== SCO6102 – assimilatory sulfite reductase (ferredoxin), Streptomyces coelicolor ==

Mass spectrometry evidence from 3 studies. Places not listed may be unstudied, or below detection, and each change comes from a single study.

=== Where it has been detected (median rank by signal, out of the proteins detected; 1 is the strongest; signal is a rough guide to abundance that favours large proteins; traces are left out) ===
  cultured cells — #370 of 1800 (2 studies, 250 to 480)

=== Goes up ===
  Streptomyces coelicolor colonies grown on SFM agar | strain 2H1A vs wild type | 2.1x (n=3)
  Streptomyces coelicolor colonies grown on SFM agar | strain 2H1I vs wild type | 3.7x (n=3)
  Streptomyces coelicolor colonies grown on SFM agar | strain 8H1B vs wild type | 1.8x (n=3)
  Streptomyces coelicolor colonies grown on SFM agar | strain 9H1A vs wild type | 5.2x (n=3)
  Streptomyces coelicolor colonies grown on SFM agar | strain 9H1B vs wild type | 1.8x (n=3)

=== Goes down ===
  mycelium of Streptomyces coelicolor M1152 from batch fermentations | 65 h vs 33 h after inoculation (after vs before phosphate depletion) | 1.9x (n=3)